## SLR1, Slr1p in Candida albicans

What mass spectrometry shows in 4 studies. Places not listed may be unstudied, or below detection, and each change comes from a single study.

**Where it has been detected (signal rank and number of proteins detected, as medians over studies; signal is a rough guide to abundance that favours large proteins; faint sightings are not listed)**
* cultured cells [#1000 of 3600 (3 studies, 560 to 1200)]
* bone marrow-derived macrophages (Mus musculus with Candida albicans) [#3400 of 9300 (1 study)]

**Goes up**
* Candida albicans SC5314 cells | Spider medium vs YNB minimal medium | 2.2-fold (n=4)